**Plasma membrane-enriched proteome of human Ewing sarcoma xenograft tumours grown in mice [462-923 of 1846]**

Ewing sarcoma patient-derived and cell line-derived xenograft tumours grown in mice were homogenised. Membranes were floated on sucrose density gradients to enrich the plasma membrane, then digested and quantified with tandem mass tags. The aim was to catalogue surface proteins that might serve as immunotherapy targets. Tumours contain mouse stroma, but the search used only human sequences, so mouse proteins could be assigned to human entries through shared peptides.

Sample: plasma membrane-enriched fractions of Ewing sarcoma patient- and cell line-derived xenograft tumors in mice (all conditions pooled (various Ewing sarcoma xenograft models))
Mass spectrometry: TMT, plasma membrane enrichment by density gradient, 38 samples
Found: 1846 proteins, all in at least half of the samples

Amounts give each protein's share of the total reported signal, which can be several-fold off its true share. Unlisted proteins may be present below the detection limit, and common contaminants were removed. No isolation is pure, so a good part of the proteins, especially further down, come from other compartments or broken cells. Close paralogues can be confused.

RAN (GTP-binding nuclear protein Ran): 0.057%; RAB35 (Ras-related protein Rab-35): 0.057%; ANXA11 (Annexin A11): 0.057%; GNPAT (Dihydroxyacetone phosphate acyltransferase): 0.057%; NDRG3 (Protein NDRG3): 0.057%; ACLY (ATP-citrate synthase): 0.057%; EIF3C (Eukaryotic translation initiation factor 3 subunit C): 0.057%; RCN1 (Reticulocalbin-1): 0.056%; RPS16 (Small ribosomal subunit protein uS9): 0.056%; LYN (Tyrosine-protein kinase Lyn): 0.056%; ERP44 (Endoplasmic reticulum resident protein 44): 0.056%; IGSF3 (Immunoglobulin superfamily member 3): 0.056%; ATP11A (Phospholipid-transporting ATPase IH): 0.056%; BTN2A1 (Butyrophilin subfamily 2 member A1): 0.056%; UCHL1 (Ubiquitin carboxyl-terminal hydrolase isozyme L1): 0.056%; UTRN (Utrophin): 0.056%; HDGF (Hepatoma-derived growth factor): 0.055%; EIF3G (Eukaryotic translation initiation factor 3 subunit G): 0.055%; CLIC1 (Chloride intracellular channel protein 1): 0.055%; NUP205 (Nuclear pore complex protein Nup205): 0.055%; ERP29 (Endoplasmic reticulum resident protein 29): 0.055%; S100A10 (Protein S100-A10): 0.055%.
DNAJB11 (DnaJ homolog subfamily B member 11): 0.055%; SLC2A3 (Solute carrier family 2, facilitated glucose transporter member 3): 0.055%; GOLGB1 (Golgin subfamily B member 1): 0.055%; CAPN5 (Calpain-5): 0.055%; SRPRA (Signal recognition particle receptor subunit alpha): 0.054%; NLGN4X (Neuroligin-4, X-linked): 0.054%; PPP1CA (Serine/threonine-protein phosphatase PP1-alpha catalytic subunit): 0.054%; ATP5F1C (ATP synthase F(1) complex subunit gamma, mitochondrial): 0.054%; ATP2A1 (Sarcoplasmic/endoplasmic reticulum calcium ATPase 1): 0.054%, found in 31 of 38; DDAH1 (N(G),N(G)-dimethylarginine dimethylaminohydrolase 1): 0.054%; IDH1 (Isocitrate dehydrogenase [NADP] cytoplasmic): 0.054%; COX4I1 (Cytochrome c oxidase subunit 4 isoform 1, mitochondrial): 0.053%; GNAQ (Guanine nucleotide-binding protein G(q) subunit alpha): 0.053%; ATP6V1B2 (V-type proton ATPase subunit B, brain isoform): 0.052%; PODXL (Podocalyxin): 0.052%; CYBC1 (Cytochrome b-245 chaperone 1): 0.052%, found in 31 of 38; UQCRC2 (Cytochrome b-c1 complex subunit 2, mitochondrial): 0.052%; YKT6 (Synaptobrevin homolog YKT6): 0.052%; NPM1 (Nucleophosmin): 0.052%; IARS1 (Isoleucine--tRNA ligase, cytoplasmic): 0.052%; RPS2 (Small ribosomal subunit protein uS5): 0.052%; CPT1A (Carnitine O-palmitoyltransferase 1, liver isoform): 0.052%.
GSTP1 (Glutathione S-transferase P): 0.052%; GARS1 (Glycine--tRNA ligase): 0.052%; IGF2R (Cation-independent mannose-6-phosphate receptor): 0.052%; PITPNB (Phosphatidylinositol transfer protein beta isoform): 0.052%; EPHX1 (Epoxide hydrolase 1): 0.051%; HSPA9 (Stress-70 protein, mitochondrial): 0.051%; UBR4 (E3 ubiquitin-protein ligase UBR4): 0.051%; RABGAP1 (Rab GTPase-activating protein 1): 0.051%; DDRGK1 (DDRGK domain-containing protein 1): 0.051%; PSMC1 (26S proteasome regulatory subunit 4): 0.051%; STX4 (Syntaxin-4): 0.05%; HBA1 (Hemoglobin subunit alpha): 0.05%; RAB5A (Ras-related protein Rab-5A): 0.05%; CDC37 (Hsp90 co-chaperone Cdc37): 0.05%; SERBP1 (SERPINE1 mRNA-binding protein 1): 0.05%; CYRIB (CYFIP-related Rac1 interactor B): 0.05%; BCAM (Basal cell adhesion molecule): 0.05%; ASPH (Aspartyl/asparaginyl beta-hydroxylase): 0.049%; SCD (Stearoyl-CoA desaturase): 0.049%; FARP1 (FERM, ARHGEF and pleckstrin domain-containing protein 1): 0.049%; HSPB1 (Heat shock protein beta-1): 0.049%; DNAJC13 (DnaJ homolog subfamily C member 13): 0.049%.
CAP1 (Adenylyl cyclase-associated protein 1): 0.049%; FLRT2 (Leucine-rich repeat transmembrane protein FLRT2): 0.049%; RRAS (Ras-related protein R-Ras): 0.049%; CLPTM1L (Lipid scramblase CLPTM1L): 0.049%; ARVCF (Splicing regulator ARVCF): 0.049%; TRIM28 (Transcription intermediary factor 1-beta): 0.048%; PIEZO1 (Piezo-type mechanosensitive ion channel component 1): 0.048%; LETM1 (Mitochondrial proton/calcium exchanger protein): 0.048%; SLC26A2 (Sulfate transporter): 0.048%; VAMP2 (Vesicle-associated membrane protein 2): 0.048%; PCNA (Proliferating cell nuclear antigen): 0.048%; SLC39A10 (Zinc transporter ZIP10): 0.048%, found in 30 of 38; TMEM87A (Transmembrane protein 87A): 0.048%; COMT (Catechol O-methyltransferase): 0.048%; VAT1 (Synaptic vesicle membrane protein VAT-1 homolog): 0.048%; AGPS (Alkyldihydroxyacetonephosphate synthase, peroxisomal): 0.047%; TNPO1 (Transportin-1): 0.047%; PSMD2 (26S proteasome non-ATPase regulatory subunit 2): 0.047%; TM9SF2 (Transmembrane 9 superfamily member 2): 0.047%; HSPE1 (10 kDa heat shock protein, mitochondrial): 0.047%; SRP9 (Signal recognition particle 9 kDa protein): 0.047%, found in 30 of 38; TPP2 (Tripeptidyl-peptidase 2): 0.047%.
NCAM1 (Neural cell adhesion molecule 1): 0.047%, found in 30 of 38; SEPTIN7 (Septin-7): 0.047%; NUP93 (Nuclear pore complex protein Nup93): 0.047%; ALB (Albumin): 0.047%; CAPN2 (Calpain-2 catalytic subunit): 0.047%; TM9SF4 (Transmembrane 9 superfamily member 4): 0.047%; MDH2 (Malate dehydrogenase, mitochondrial): 0.047%; RPS19 (Small ribosomal subunit protein eS19): 0.046%; ADH5 (Alcohol dehydrogenase class-3): 0.046%; IPO9 (Importin-9): 0.046%; CUL5 (Cullin-5): 0.046%; GART (Trifunctional purine biosynthetic protein adenosine-3): 0.046%; BZW1 (eIF5-mimic protein 2): 0.046%; GAS1 (Growth arrest-specific protein 1): 0.046%; LMAN2 (Vesicular integral-membrane protein VIP36): 0.046%; FSCN1 (Fascin): 0.046%; TMX1 (Thioredoxin-related transmembrane protein 1): 0.046%; VPS35 (Vacuolar protein sorting-associated protein 35): 0.046%; DNAJA1 (DnaJ homolog subfamily A member 1): 0.046%; JPH1 (Junctophilin-1): 0.046%; LRATD2 (Protein LRATD2): 0.046%; GPC6 (Glypican-6): 0.046%.
PAK2 (Serine/threonine-protein kinase PAK 2): 0.046%; ANP32E (Acidic leucine-rich nuclear phosphoprotein 32 family member E): 0.045%; FLNB (Filamin-B): 0.045%; SLC25A3 (Solute carrier family 25 member 3): 0.045%; LGALS8 (Galectin-8): 0.045%; PRPF19 (Pre-mRNA-processing factor 19): 0.045%; PRDX2 (Peroxiredoxin-2): 0.045%; TMED7 (Transmembrane emp24 domain-containing protein 7): 0.044%; GPC4 (Glypican-4): 0.044%; H1-5 (Histone H1.5): 0.044%; FN1 (Fibronectin): 0.044%; ACTR3 (Actin-related protein 3): 0.044%; EFR3A (Protein EFR3 homolog A): 0.044%; IPO7 (Importin-7): 0.044%; GLRX3 (Glutaredoxin-3): 0.044%; EPHB2 (Ephrin type-B receptor 2): 0.044%; SLC19A1 (Reduced folate transporter): 0.044%; NUP62 (Nuclear pore glycoprotein p62): 0.044%; PSME2 (Proteasome activator complex subunit 2): 0.044%; SEC61B (Protein transport protein Sec61 subunit beta): 0.044%; IMPDH2 (Inosine-5'-monophosphate dehydrogenase 2): 0.043%; PKP4 (Plakophilin-4): 0.043%.
AHCYL1 (S-adenosylhomocysteine hydrolase-like protein 1): 0.043%; STOML2 (Stomatin-like protein 2, mitochondrial): 0.043%; YES1 (Tyrosine-protein kinase Yes): 0.043%; CHMP4B (Charged multivesicular body protein 4b): 0.043%; RUVBL1 (RuvB-like 1): 0.043%; CAPZA2 (F-actin-capping protein subunit alpha-2): 0.043%; TRAM1 (Translocating chain-associated membrane protein 1): 0.043%; CLPTM1 (Putative lipid scramblase CLPTM1): 0.043%; RPS26 (Small ribosomal subunit protein eS26): 0.043%; CAPZA1 (F-actin-capping protein subunit alpha-1): 0.043%; DDX1 (ATP-dependent RNA helicase DDX1): 0.043%; ALDH7A1 (Alpha-aminoadipic semialdehyde dehydrogenase): 0.043%; COPG2 (Coatomer subunit gamma-2): 0.043%; FBL (rRNA 2'-O-methyltransferase fibrillarin): 0.043%; EPHB4 (Ephrin type-B receptor 4): 0.042%; RPS5 (Small ribosomal subunit protein uS7): 0.042%; RPL18A (Large ribosomal subunit protein eL20): 0.042%; USP5 (Ubiquitin carboxyl-terminal hydrolase 5): 0.042%; ABCE1 (ATP-binding cassette sub-family E member 1): 0.042%; ZW10 (Centromere/kinetochore protein zw10 homolog): 0.041%; DDX39B (Spliceosome RNA helicase DDX39B): 0.041%; PGRMC2 (Membrane-associated progesterone receptor component 2): 0.041%.
TRAP1 (Heat shock protein 75 kDa, mitochondrial): 0.041%; NCLN (BOS complex subunit NCLN): 0.041%; SLC27A4 (Long-chain fatty acid transport protein 4): 0.041%; COPG1 (Coatomer subunit gamma-1): 0.041%; RPL24 (Large ribosomal subunit protein eL24): 0.041%; TMED4 (Transmembrane emp24 domain-containing protein 4): 0.041%; SDHB (Succinate dehydrogenase [ubiquinone] iron-sulfur subunit, mitochondrial): 0.041%; APEX1 (DNA repair nuclease/redox regulator APEX1): 0.04%; ACTG2 (Actin, gamma-enteric smooth muscle): 0.04%; RPS11 (Small ribosomal subunit protein uS17): 0.04%; RPSA (Small ribosomal subunit protein uS2): 0.04%; EPCAM (Epithelial cell adhesion molecule): 0.04%; RTN3 (Reticulon-3): 0.04%; TMEM205 (Transmembrane protein 205): 0.04%; PTPRC (Receptor-type tyrosine-protein phosphatase C): 0.04%; ADGRL1 (Adhesion G protein-coupled receptor L1): 0.04%; ACTR1A (Alpha-centractin): 0.04%; RAP1A (Ras-related protein Rap-1A): 0.04%; OXSR1 (Serine/threonine-protein kinase OSR1): 0.04%; NDUFS1 (NADH-ubiquinone oxidoreductase 75 kDa subunit, mitochondrial): 0.039%; MCM6 (DNA replication licensing factor MCM6): 0.039%; CYB5B (Cytochrome b5 type B): 0.039%.
TES (Testin): 0.039%; TMEM109 (Voltage-gated monoatomic cation channel TMEM109): 0.039%; TSG101 (Tumor susceptibility gene 101 protein): 0.039%, found in 31 of 38; DNM2 (Dynamin-2): 0.039%; BTN3A3 (Butyrophilin subfamily 3 member A3): 0.039%; SEC62 (Translocation protein SEC62): 0.039%; TUBB6 (Tubulin beta-6 chain): 0.039%; AP2M1 (AP-2 complex subunit mu): 0.039%; EIF2S2 (Eukaryotic translation initiation factor 2 subunit 2): 0.039%; PIGS (GPI-anchor transamidase component PIGS): 0.039%; ODR4 (Protein odr-4 homolog): 0.039%; BPNT2 (Golgi-resident adenosine 3',5'-bisphosphate 3'-phosphatase): 0.039%; SMC4 (Structural maintenance of chromosomes protein 4): 0.039%; AHCY (Adenosylhomocysteinase): 0.038%; MOGS (Mannosyl-oligosaccharide glucosidase): 0.038%; TPT1 (Translationally-controlled tumor protein): 0.038%; HSD17B11 (Estradiol 17-beta-dehydrogenase 11): 0.038%; PA2G4 (Proliferation-associated protein 2G4): 0.038%; OLA1 (Obg-like ATPase 1): 0.038%; SCFD1 (Sec1 family domain-containing protein 1): 0.038%; LAMB1 (Laminin subunit beta-1): 0.038%; DCTN2 (Dynactin subunit 2): 0.038%.
DNAJC9 (DnaJ homolog subfamily C member 9): 0.038%; SF3B1 (Splicing factor 3B subunit 1): 0.038%; NDUFS2 (NADH dehydrogenase [ubiquinone] iron-sulfur protein 2, mitochondrial): 0.038%; PTGES3 (Prostaglandin E synthase 3): 0.038%; SNAP25 (Synaptosomal-associated protein 25): 0.038%; GNG12 (Guanine nucleotide-binding protein G(I)/G(S)/G(O) subunit gamma-12): 0.038%; DARS1 (Aspartate--tRNA ligase, cytoplasmic): 0.038%; H1-0 (Histone H1.0): 0.038%; ITGB5 (Integrin beta-5): 0.038%; FADS2 (Acyl-CoA 6-desaturase): 0.037%; TRHDE (Thyrotropin-releasing hormone-degrading ectoenzyme): 0.037%; APH1A (Gamma-secretase subunit APH-1A): 0.037%; CA9 (Carbonic anhydrase 9): 0.037%, found in 30 of 38; PTP4A2 (Protein tyrosine phosphatase type IVA 2): 0.037%; UAP1 (UDP-N-acetylhexosamine pyrophosphorylase): 0.037%; ARPC2 (Actin-related protein 2/3 complex subunit 2): 0.037%; USP14 (Ubiquitin carboxyl-terminal hydrolase 14): 0.037%; NPTN (Neuroplastin): 0.037%, found in 31 of 38; ABCA5 (Cholesterol transporter ABCA5): 0.037%, found in 30 of 38; ITGA2 (Integrin alpha-2): 0.037%; YBX1 (Y-box-binding protein 1): 0.036%; CLDN1 (Claudin-1): 0.036%.
AGK (Acylglycerol kinase, mitochondrial): 0.036%; DIAPH1 (Protein diaphanous homolog 1): 0.036%; SPCS3 (Signal peptidase complex subunit 3): 0.036%; SLC39A6 (Zinc transporter ZIP6): 0.036%; ALG9 (Alpha-1,2-mannosyltransferase ALG9): 0.036%; UQCRH (Cytochrome b-c1 complex subunit 6, mitochondrial): 0.036%; PRXL2A (Peroxiredoxin-like 2A): 0.036%, found in 31 of 38; CCNY (Cyclin-Y): 0.036%; TMEM94 (Transmembrane protein 94): 0.036%; RPL13A (Large ribosomal subunit protein uL13): 0.036%; GLCE (D-glucuronyl C5-epimerase): 0.036%; HMGB1 (High mobility group protein B1): 0.036%, found in 30 of 38; TMEM165 (Putative divalent cation/proton antiporter TMEM165): 0.036%; SAMM50 (Sorting and assembly machinery component 50 homolog): 0.036%; SPTBN2 (Spectrin beta chain, non-erythrocytic 2): 0.036%; CD151 (CD151 antigen): 0.036%; SMC3 (Structural maintenance of chromosomes protein 3): 0.036%; PSMC5 (26S proteasome regulatory subunit 8): 0.036%; LSS (Lanosterol synthase): 0.036%; GNG10 (Guanine nucleotide-binding protein G(I)/G(S)/G(O) subunit gamma-10): 0.036%; ARF6 (ADP-ribosylation factor 6): 0.035%; SCCPDH (Saccharopine dehydrogenase-like oxidoreductase): 0.035%.
CS (Citrate synthase, mitochondrial): 0.035%; CYC1 (Cytochrome c1, heme protein, mitochondrial): 0.035%; PLXND1 (Plexin-D1): 0.035%; FKBP8 (Peptidyl-prolyl cis-trans isomerase FKBP8): 0.035%; USP7 (Ubiquitin carboxyl-terminal hydrolase 7): 0.035%; PSMC3 (26S proteasome regulatory subunit 6A): 0.035%; SEPTIN9 (Septin-9): 0.035%; TOMM40 (Mitochondrial import receptor subunit TOM40 homolog): 0.035%; TUBA4A (Tubulin alpha-4A chain): 0.035%; COPE (Coatomer subunit epsilon): 0.035%; RAB21 (Ras-related protein Rab-21): 0.035%; MT-CO2 (Cytochrome c oxidase subunit 2): 0.035%; STX7 (Syntaxin-7): 0.035%; LIMA1 (LIM domain and actin-binding protein 1): 0.035%; ARHGEF1 (Rho guanine nucleotide exchange factor 1): 0.035%; PVR (Poliovirus receptor): 0.035%; ABCA8 (ABC-type organic anion transporter ABCA8): 0.035%, found in 30 of 38; PALM (Paralemmin-1): 0.034%; ESYT2 (Extended synaptotagmin-2): 0.034%; CLIC4 (Chloride intracellular channel protein 4): 0.034%; EPHA3 (Ephrin type-A receptor 3): 0.034%; RAB5B (Ras-related protein Rab-5B): 0.034%.
EMC8 (ER membrane protein complex subunit 8): 0.034%; LRRC57 (Leucine-rich repeat-containing protein 57): 0.034%, found in 23 of 38; ARHGDIA (Rho GDP-dissociation inhibitor 1): 0.034%; SLC34A2 (Sodium-dependent phosphate transport protein 2B): 0.034%, found in 30 of 38; MRC2 (C-type mannose receptor 2): 0.034%; ACTN1 (Alpha-actinin-1): 0.034%; CACNA2D2 (Voltage-dependent calcium channel subunit alpha-2/delta-2): 0.034%; EHD1 (EH domain-containing protein 1): 0.034%; VANGL1 (Vang-like protein 1): 0.034%; ARHGEF2 (Rho guanine nucleotide exchange factor 2): 0.034%; FZD1 (Frizzled-1): 0.033%; ADAM17 (Disintegrin and metalloproteinase domain-containing protein 17): 0.033%; TMEM97 (Sigma intracellular receptor 2): 0.033%; ECPAS (Proteasome adapter and scaffold protein ECM29): 0.033%; MAP4 (Microtubule-associated protein 4): 0.033%; FAM234A (Protein FAM234A): 0.033%; PALS1 (Protein PALS1): 0.033%; SLC37A4 (Glucose-6-phosphate exchanger SLC37A4): 0.033%; F11R (Junctional adhesion molecule A): 0.033%; DDX6 (Probable ATP-dependent RNA helicase DDX6): 0.033%; PREB (Guanine nucleotide-exchange factor SEC12): 0.033%; CALCOCO2 (Calcium-binding and coiled-coil domain-containing protein 2): 0.033%.
TMED2 (Transmembrane emp24 domain-containing protein 2): 0.033%; PLXNA1 (Plexin-A1): 0.033%; MMGT1 (ER membrane protein complex subunit 5): 0.033%; PON2 (Serum paraoxonase/arylesterase 2): 0.033%; ICAM1 (Intercellular adhesion molecule 1): 0.033%; RNH1 (Ribonuclease inhibitor): 0.033%; NAP1L1 (Nucleosome assembly protein 1-like 1): 0.033%; SELENOF (Selenoprotein F): 0.033%; ITPR3 (Inositol 1,4,5-trisphosphate-gated calcium channel ITPR3): 0.033%, found in 30 of 38; PI4K2A (Phosphatidylinositol 4-kinase type 2-alpha): 0.033%; ALDH9A1 (4-trimethylaminobutyraldehyde dehydrogenase): 0.032%; RUVBL2 (RuvB-like 2): 0.032%; TMT1A (Thiol S-methyltransferase TMT1A): 0.032%; DYNC1I2 (Cytoplasmic dynein 1 intermediate chain 2): 0.032%; FAS (Tumor necrosis factor receptor superfamily member 6): 0.032%; RPS7 (Small ribosomal subunit protein eS7): 0.032%; LMNA (Prelamin-A/C): 0.032%; KRAS (GTPase KRas): 0.032%; ESD (S-formylglutathione hydrolase): 0.032%; UBE2V1 (Ubiquitin-conjugating enzyme E2 variant 1): 0.032%; ATP2C1 (Calcium-transporting ATPase type 2C member 1): 0.032%; RP2 (Protein XRP2): 0.032%.
NUP155 (Nuclear pore complex protein Nup155): 0.032%; SEC23A (Protein transport protein Sec23A): 0.032%; SDCBP (Syntenin-1): 0.032%; EIF5A (Eukaryotic translation initiation factor 5A-1): 0.032%; KDELR1 (ER lumen protein-retaining receptor 1): 0.032%; PACSIN3 (Protein kinase C and casein kinase substrate in neurons protein 3): 0.032%; SFXN1 (Sideroflexin-1): 0.032%; RPL9 (Large ribosomal subunit protein uL6): 0.031%; UQCRB (Cytochrome b-c1 complex subunit 7): 0.031%; GFRA2 (GDNF family receptor alpha-2): 0.031%; EIF4G2 (Eukaryotic translation initiation factor 4 gamma 2): 0.031%; PIGU (GPI-anchor transamidase component PIGU): 0.031%; RBBP4 (Histone-binding protein RBBP4): 0.031%; L1CAM (Neural cell adhesion molecule L1): 0.031%; HSP90AA4P (Putative heat shock protein HSP 90-alpha A4): 0.031%, found in 30 of 38; LMAN2L (VIP36-like protein): 0.031%; AP2A1 (AP-2 complex subunit alpha-1): 0.031%; SNRNP200 (U5 small nuclear ribonucleoprotein 200 kDa helicase): 0.031%; UBE2L3 (Ubiquitin-conjugating enzyme E2 L3): 0.031%; STING1 (Stimulator of interferon genes protein): 0.031%; YARS1 (Tyrosine--tRNA ligase, cytoplasmic): 0.031%; HNRNPF (Heterogeneous nuclear ribonucleoprotein F): 0.031%.
ARL8A (ADP-ribosylation factor-like protein 8A): 0.031%; RPL15 (Large ribosomal subunit protein eL15): 0.031%; CLTA (Clathrin light chain A): 0.031%, found in 23 of 38; FARSA (Phenylalanine--tRNA ligase alpha subunit): 0.03%; VDAC3 (Non-selective voltage-gated ion channel VDAC3): 0.03%; TRPM4 (Transient receptor potential cation channel subfamily M member 4): 0.03%; TBCA (Tubulin-specific chaperone A): 0.03%; TPBG (Trophoblast glycoprotein): 0.03%; PFKM (ATP-dependent 6-phosphofructokinase, muscle type): 0.03%; UBE2M (NEDD8-conjugating enzyme Ubc12): 0.03%; XPOT (Exportin-T): 0.03%; NDUFS3 (NADH dehydrogenase [ubiquinone] iron-sulfur protein 3, mitochondrial): 0.03%; ERBB2 (Receptor tyrosine-protein kinase erbB-2): 0.03%; FAM3C (Protein FAM3C): 0.03%, found in 31 of 38; PGAM5 (Serine/threonine-protein phosphatase PGAM5, mitochondrial): 0.03%; FEN1 (Flap endonuclease 1): 0.03%; EPHA5 (Ephrin type-A receptor 5): 0.03%; RPL27A (Large ribosomal subunit protein uL15): 0.03%; CPD (Carboxypeptidase D): 0.03%; SEC61A1 (Protein transport protein Sec61 subunit alpha isoform 1): 0.03%; SPART (Spartin): 0.03%; GMPS (GMP synthase [glutamine-hydrolyzing]): 0.03%.
ABCD3 (ATP-binding cassette sub-family D member 3): 0.029%; RRM1 (Ribonucleoside-diphosphate reductase large subunit): 0.029%; ELOB (Elongin-B): 0.029%, found in 31 of 38; VAMP7 (Vesicle-associated membrane protein 7): 0.029%; UBA2 (SUMO-activating enzyme subunit 2): 0.029%; SDHA (Succinate dehydrogenase [ubiquinone] flavoprotein subunit, mitochondrial): 0.029%; PLD2 (Phospholipase D2): 0.029%; UBA5 (Ubiquitin-like modifier-activating enzyme 5): 0.029%; EIF3K (Eukaryotic translation initiation factor 3 subunit K): 0.029%; ATP7A (Copper-transporting ATPase 1): 0.029%; UBXN4 (UBX domain-containing protein 4): 0.029%, found in 30 of 38; ACSL4 (Long-chain-fatty-acid--CoA ligase 4): 0.029%, found in 30 of 38; CHORDC1 (Cysteine and histidine-rich domain-containing protein 1): 0.029%; ARL1 (ADP-ribosylation factor-like protein 1): 0.029%; P4HA1 (Prolyl 4-hydroxylase subunit alpha-1): 0.028%; HNRNPR (Heterogeneous nuclear ribonucleoprotein R): 0.028%; PSMC2 (26S proteasome regulatory subunit 7): 0.028%; RANBP2 (E3 SUMO-protein ligase RanBP2): 0.028%; MCM2 (DNA replication licensing factor MCM2): 0.028%, found in 30 of 38; NT5E (5'-nucleotidase): 0.028%; TNS1 (Tensin-1): 0.028%, found in 30 of 38; PRND (Prion-like protein doppel): 0.028%, found in 30 of 38.
STX12 (Syntaxin-12): 0.028%; LRRC4B (Leucine-rich repeat-containing protein 4B): 0.028%, found in 31 of 38; STRAP (Serine-threonine kinase receptor-associated protein): 0.028%; TXNDC5 (Thioredoxin domain-containing protein 5): 0.028%; TRIM25 (E3 ubiquitin/ISG15 ligase TRIM25): 0.028%; GPD2 (Glycerol-3-phosphate dehydrogenase, mitochondrial): 0.028%; CYB5A (Cytochrome b5): 0.028%; RAB3D (Ras-related protein Rab-3D): 0.028%; PSMD3 (26S proteasome non-ATPase regulatory subunit 3): 0.028%, found in 31 of 38; HNRNPA3 (Heterogeneous nuclear ribonucleoprotein A3): 0.028%; SLC38A2 (Sodium-coupled neutral amino acid symporter 2): 0.028%; CDH4 (Cadherin-4): 0.027%, found in 30 of 38; OS9 (Protein OS-9): 0.027%; ATP6V1H (V-type proton ATPase subunit H): 0.027%; PSMD12 (26S proteasome non-ATPase regulatory subunit 12): 0.027%; NCBP1 (Nuclear cap-binding protein subunit 1): 0.027%; CDK1 (Cyclin-dependent kinase 1): 0.027%, found in 31 of 38; RPS6KA5 (Ribosomal protein S6 kinase alpha-5): 0.027%, found in 31 of 38; AKAP7 (A-kinase anchor protein 7 isoforms alpha and beta): 0.027%; UBE2N (Ubiquitin-conjugating enzyme E2 N): 0.027%, found in 30 of 38; UBTF (Nucleolar transcription factor 1): 0.027%; BANF1 (Barrier-to-autointegration factor): 0.027%, found in 30 of 38.
MAGED2 (Melanoma-associated antigen D2): 0.027%; EFTUD2 (116 kDa U5 small nuclear ribonucleoprotein component): 0.027%; QARS1 (Glutamine--tRNA ligase): 0.027%; PFKP (ATP-dependent 6-phosphofructokinase, platelet type): 0.027%; PSEN1 (Presenilin-1): 0.027%; BTF3 (Transcription factor BTF3): 0.027%; FABP5 (Fatty acid-binding protein 5): 0.027%; MAN2A1 (Alpha-mannosidase 2): 0.027%, found in 24 of 38; DHCR7 (7-dehydrocholesterol reductase): 0.027%; PSMD11 (26S proteasome non-ATPase regulatory subunit 11): 0.027%; ITGA3 (Integrin alpha-3): 0.027%; RPL23 (Large ribosomal subunit protein uL14): 0.026%; DDX3X (ATP-dependent RNA helicase DDX3X): 0.026%, found in 31 of 38; ATAD1 (Outer mitochondrial transmembrane helix translocase): 0.026%; AIP (AH receptor-interacting protein): 0.026%; CHP1 (Calcineurin B homologous protein 1): 0.026%; NPEPPS (Puromycin-sensitive aminopeptidase): 0.026%; RPS9 (Small ribosomal subunit protein uS4): 0.026%; PTPRG (Receptor-type tyrosine-protein phosphatase gamma): 0.026%; CUL3 (Cullin-3): 0.026%; VARS1 (Valine--tRNA ligase): 0.026%; SCAMP4 (Secretory carrier-associated membrane protein 4): 0.026%.
NNT (NAD(P) transhydrogenase, mitochondrial): 0.026%; FKBP1A (Peptidyl-prolyl cis-trans isomerase FKBP1A): 0.026%; PTPRA (Receptor-type tyrosine-protein phosphatase alpha): 0.026%; VAMP3 (Vesicle-associated membrane protein 3): 0.026%; DCC (Netrin receptor DCC): 0.026%; HDLBP (Vigilin): 0.026%; NTNG1 (Netrin-G1): 0.026%, found in 30 of 38; SRP14 (Signal recognition particle 14 kDa protein): 0.026%; GALNT7 (N-acetylgalactosaminyltransferase 7): 0.026%, found in 31 of 38; FKBP3 (Peptidyl-prolyl cis-trans isomerase FKBP3): 0.026%; CDS2 (Phosphatidate cytidylyltransferase 2): 0.026%; SPTLC1 (Serine palmitoyltransferase 1): 0.025%; FADS1 (Acyl-CoA (8-3)-desaturase): 0.025%; SLC6A9 (Sodium- and chloride-dependent glycine transporter 1): 0.025%; EIF3I (Eukaryotic translation initiation factor 3 subunit I): 0.025%; CXADR (Coxsackievirus and adenovirus receptor): 0.025%, found in 30 of 38; TARS1 (Threonine--tRNA ligase 1, cytoplasmic): 0.025%; INPP5A (Inositol polyphosphate-5-phosphatase A): 0.025%; EGFR (Epidermal growth factor receptor): 0.025%; HAT1 (Histone acetyltransferase type B catalytic subunit): 0.025%; STX5 (Syntaxin-5): 0.025%, found in 31 of 38; DDX17 (Probable ATP-dependent RNA helicase DDX17): 0.025%.
NDRG1 (Protein NDRG1): 0.025%; RPS17 (Small ribosomal subunit protein eS17): 0.025%; COX5B (Cytochrome c oxidase subunit 5B, mitochondrial): 0.025%; AK2 (Adenylate kinase 2, mitochondrial): 0.025%; MBOAT7 (Membrane-bound acylglycerophosphatidylinositol O-acyltransferase MBOAT7): 0.025%; SNX18 (Sorting nexin-18): 0.025%; NONO (Non-POU domain-containing octamer-binding protein): 0.025%; CNOT1 (CCR4-NOT transcription complex subunit 1): 0.025%; MACF1 (Microtubule-actin cross-linking factor 1, isoforms 1/2/3/4/5): 0.025%; CYP20A1 (Cytochrome P450 20A1): 0.025%; PCBP1 (Poly(rC)-binding protein 1): 0.025%; HADHB (Trifunctional enzyme subunit beta, mitochondrial): 0.025%; NIBAN2 (Protein Niban 2): 0.025%; HNRNPA2B1 (Heterogeneous nuclear ribonucleoproteins A2/B1): 0.025%; TUBA1A (Tubulin alpha-1A chain): 0.025%; RPL32 (Large ribosomal subunit protein eL32): 0.025%; LMNB2 (Lamin-B2): 0.024%; MPP2 (MAGUK p55 subfamily member 2): 0.024%; SUB1 (Activated RNA polymerase II transcriptional coactivator p15): 0.024%, found in 30 of 38; SCAMP1 (Secretory carrier-associated membrane protein 1): 0.024%; RPA1 (Replication protein A 70 kDa DNA-binding subunit): 0.024%; ARHGAP1 (Rho GTPase-activating protein 1): 0.024%.